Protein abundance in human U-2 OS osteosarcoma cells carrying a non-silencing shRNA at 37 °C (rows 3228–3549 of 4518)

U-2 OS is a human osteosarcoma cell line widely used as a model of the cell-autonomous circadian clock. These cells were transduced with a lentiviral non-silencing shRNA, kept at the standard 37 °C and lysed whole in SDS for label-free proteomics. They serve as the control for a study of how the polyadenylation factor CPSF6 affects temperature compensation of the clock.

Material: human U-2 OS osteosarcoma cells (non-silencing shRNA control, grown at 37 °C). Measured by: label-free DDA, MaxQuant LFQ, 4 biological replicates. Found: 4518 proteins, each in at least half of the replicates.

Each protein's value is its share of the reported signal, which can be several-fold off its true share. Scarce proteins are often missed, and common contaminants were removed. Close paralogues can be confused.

PPM1B: 15 ppm; SAP130: 15 ppm; SELENOF: 15 ppm; SELENOI: 15 ppm, found in 3 of 4; KAT7: 15 ppm; DLGAP5: 15 ppm; NCDN: 15 ppm; IMP4: 15 ppm; DHCR24: 15 ppm; MRPL41: 15 ppm; MRPS21: 15 ppm, found in 2 of 4; LMO7: 15 ppm; PTAR1: 15 ppm; SRC: 15 ppm; PIK3C3: 14 ppm; MOXD1: 14 ppm; ALDH1L2: 14 ppm; ELMO2: 14 ppm; MRPL2: 14 ppm; ADA: 14 ppm; C11orf68: 14 ppm; HLA-C: 14 ppm; WDR55: 14 ppm; RBBP5: 14 ppm; MCAT: 14 ppm.
EIF4EBP1: 14 ppm, found in 3 of 4; COX20: 14 ppm; AGTRAP: 14 ppm, found in 3 of 4; RIGI: 14 ppm; PEX11B: 14 ppm; SLC2A3/SLC2A14: 14 ppm; DDX51: 14 ppm; DHRS4/DHRS4L1: 14 ppm; PLGRKT: 14 ppm; OCLN: 14 ppm; THOC3: 14 ppm; USP16: 14 ppm; MRPL44: 14 ppm; PCCA: 14 ppm; RIMOC1: 14 ppm, found in 3 of 4; CNNM3: 14 ppm; USP28: 14 ppm; NUP153: 14 ppm; CFDP1: 14 ppm; YIPF6: 14 ppm; HMG20A: 14 ppm; BRD8: 14 ppm; ARID1A: 14 ppm; DPCD: 14 ppm; UFSP2: 14 ppm.
ARL2: 14 ppm; BUD23: 14 ppm; EBP: 14 ppm; TAX1BP3: 14 ppm; LRWD1: 14 ppm; INTS4: 14 ppm; IRF2BP2: 14 ppm; PWP1: 14 ppm; NECAP1: 14 ppm; RAMAC: 14 ppm; MPZL1: 14 ppm; EED: 14 ppm; CEP131: 14 ppm; FYTTD1: 14 ppm; ALG1: 14 ppm; NEDD4: 14 ppm; TMEM30A: 14 ppm; GTF3C2: 14 ppm; IKBKB: 14 ppm; GPT2: 14 ppm; MRPL43: 14 ppm; TMEM97: 14 ppm, found in 3 of 4; SPIN1/SPIN3: 14 ppm; CENPC: 14 ppm; OSTF1: 14 ppm, found in 3 of 4.
STK26: 14 ppm; CWC15: 13 ppm; TRIM47: 13 ppm; PRORP: 13 ppm; UBE2C: 13 ppm; CNTNAP3B/CNTNAP3: 13 ppm; ERCC1: 13 ppm, found in 3 of 4; PYM1: 13 ppm; DHX8: 13 ppm; GOLT1B: 13 ppm; HSPE1-MOB4: 13 ppm; IDI1: 13 ppm; PAK4: 13 ppm; ATM: 13 ppm; ASMTL: 13 ppm; STAT5B/STAT5A: 13 ppm; TGOLN2: 13 ppm; MOCS2: 13 ppm; PHKB: 13 ppm; CCS: 13 ppm, found in 3 of 4; PMS2: 13 ppm; FAM210A: 13 ppm; CNOT10: 13 ppm; RPS6KB1: 13 ppm; PPP1R21: 13 ppm.
B3GLCT: 13 ppm; PRKAB2: 13 ppm; SLC27A4: 13 ppm; ARL2BP: 13 ppm, found in 3 of 4; RAP2C: 13 ppm, found in 3 of 4; POLR2G: 13 ppm, found in 3 of 4; TMEM70: 13 ppm; SPATS2L: 13 ppm; BCAP29: 13 ppm; UHRF1: 13 ppm; EPDR1: 13 ppm; NDUFB6: 13 ppm, found in 3 of 4; NOB1: 13 ppm; RFTN1: 13 ppm; CASP3: 13 ppm; EIF4E2: 13 ppm; ATP5IF1: 13 ppm; SORBS3: 13 ppm; WBP2: 13 ppm; ZNF148: 13 ppm; TXNL4A: 13 ppm; SLC35F2: 13 ppm; RRP15: 13 ppm; MFF: 13 ppm; PRNP: 13 ppm, found in 3 of 4.
STX18: 13 ppm; TFB1M: 13 ppm; OAS3: 13 ppm; FKBP14: 13 ppm, found in 3 of 4; CENPF: 13 ppm; INPP4B: 13 ppm; ANO10: 13 ppm, found in 3 of 4; GINS3: 13 ppm; BRD2: 13 ppm; STK3: 13 ppm; ANKRD28: 13 ppm; MRPL30: 13 ppm; EARS2: 13 ppm; WASL: 13 ppm; LPIN1: 13 ppm; ARIH1: 13 ppm; DNASE1L1: 13 ppm; BLOC1S2: 13 ppm; LSM14A: 13 ppm, found in 3 of 4; METAP2: 13 ppm; ARG2: 13 ppm; UBE2H: 13 ppm; USP22: 13 ppm; DIDO1: 13 ppm; PAAF1: 13 ppm.
POLA2: 13 ppm; NDN: 13 ppm; RNASEH2A: 13 ppm; LSM1: 13 ppm, found in 3 of 4; ITPR3: 13 ppm; ISY1: 13 ppm; RHBDD2: 13 ppm; PYCR3: 13 ppm; CHRAC1: 13 ppm; KIAA1671: 13 ppm; CD81: 13 ppm; RAB27A: 12 ppm; SMAP: 12 ppm; RCOR1: 12 ppm; LRRC4B: 12 ppm; RABGGTA: 12 ppm; PAPOLA/PAPOLB: 12 ppm; FASTKD2: 12 ppm; SLC39A10: 12 ppm; ZC2HC1A: 12 ppm; HPCAL1/HPCA/NCALD: 12 ppm; PCIF1: 12 ppm; KYAT3: 12 ppm; GFM2: 12 ppm; RNASET2: 12 ppm.
ANKFY1: 12 ppm; STIM1: 12 ppm; ALDH1L1: 12 ppm; CRELD1: 12 ppm; ALG9: 12 ppm; UXS1: 12 ppm; SLC35A4: 12 ppm; DAB2: 12 ppm; PVR: 12 ppm; CEP170: 12 ppm, found in 3 of 4; RICTOR: 12 ppm; TXNDC15: 12 ppm; DHX37: 12 ppm; MYO18A: 12 ppm; IAH1: 12 ppm, found in 3 of 4; TVP23B/TVP23C: 12 ppm; SEC62: 12 ppm; WTAP: 12 ppm; RABGGTB: 12 ppm; HYPK: 12 ppm, found in 2 of 4; MAP2K4: 12 ppm; CREB1/ATF1/CREM: 12 ppm, found in 3 of 4; IMUP: 12 ppm, found in 3 of 4; MED15: 12 ppm; TMEM14C: 12 ppm.
ERCC4: 12 ppm; POLR3A: 12 ppm; STRIP1: 12 ppm; PLCD1: 12 ppm; SIL1: 12 ppm; VEZF1: 12 ppm; KDSR: 12 ppm; CYP51A1: 12 ppm; DCAF7: 12 ppm; CCNT1: 12 ppm; PHACTR4: 12 ppm; NKRF: 12 ppm; SURF1: 12 ppm; TIMP1: 12 ppm, found in 3 of 4; NFYC: 12 ppm; LARP4: 12 ppm; MAN2C1: 12 ppm; METTL1: 12 ppm; ARFIP2: 12 ppm; MECR: 12 ppm; CASP8: 12 ppm; NACC1: 12 ppm; RNF214: 12 ppm; C3orf38: 12 ppm; ESYT2: 12 ppm.
EHBP1: 12 ppm; TLK2: 12 ppm; STAM2: 12 ppm; SMARCAD1: 12 ppm; GBP1: 12 ppm; DDX24: 12 ppm; AKR1C3/AKR1C1: 12 ppm; RPF1: 12 ppm; PSMG1: 12 ppm; CLGN: 12 ppm, found in 3 of 4; UBR2: 11 ppm; ABRAXAS2: 11 ppm; URM1: 11 ppm; RASA2: 11 ppm; LAMTOR4: 11 ppm; VTI1A: 11 ppm; TASOR: 11 ppm; ANAPC1: 11 ppm; DLGAP4: 11 ppm; AP2A2: 11 ppm; LAMB2: 11 ppm; PTRH1: 11 ppm; NARS2: 11 ppm; POLB: 11 ppm, found in 3 of 4; SAMD9: 11 ppm.
CPNE2: 11 ppm; WDR59: 11 ppm; MPDU1: 11 ppm; UBE2G1: 11 ppm; POLRMT: 11 ppm; TMX2: 11 ppm; NT5C3A: 11 ppm; CLN6: 11 ppm; HGH1: 11 ppm; RAB5A: 11 ppm; STK10: 11 ppm; BCAT2: 11 ppm; PAIP2: 11 ppm, found in 3 of 4; KIFC1: 11 ppm; DNAJB12: 11 ppm; FDFT1: 11 ppm, found in 3 of 4; ATR: 11 ppm; STRN4: 11 ppm; THG1L: 11 ppm; PRMT3: 11 ppm; AIDA: 11 ppm; MPHOSPH6: 11 ppm, found in 3 of 4; H6PD: 11 ppm; POLR2M: 11 ppm, found in 3 of 4; RFT1: 11 ppm.
NPC1: 11 ppm; THOC2: 11 ppm; UBE2S: 11 ppm; TMEM165: 11 ppm, found in 3 of 4; TBC1D9B: 11 ppm; IMPDH1: 11 ppm; DLG5: 11 ppm; UBQLN4: 11 ppm; MOCS3: 11 ppm; TIMM8B: 11 ppm; TMEM11: 11 ppm; RIC8A: 11 ppm; SRFBP1: 11 ppm; ARHGEF7: 11 ppm; CDK4: 11 ppm, found in 3 of 4; MICOS13: 11 ppm; DOK1: 11 ppm; STX8: 11 ppm; PKN1: 11 ppm; EXOSC5: 11 ppm; TIMM21: 11 ppm; SLC5A6: 11 ppm; PARP2: 11 ppm; DDX43: 11 ppm; SOAT1: 11 ppm.
RNASEH2B: 11 ppm; AMDHD2: 11 ppm; PSMG3: 11 ppm; PPP1R14B: 11 ppm, found in 3 of 4; ACAP2: 11 ppm; REPS1: 11 ppm; THOC6: 11 ppm; ENO3: 11 ppm; SPATA20: 11 ppm; NDRG3: 11 ppm; VWA8: 11 ppm; RTF1: 11 ppm; P3H4: 11 ppm; MRPL18: 11 ppm, found in 3 of 4; MIEN1: 11 ppm, found in 3 of 4; SHOC2: 11 ppm; MVK: 11 ppm; HS2ST1: 11 ppm; BOD1: 11 ppm; ITSN2: 11 ppm; RETSAT: 11 ppm; INF2: 11 ppm, found in 3 of 4.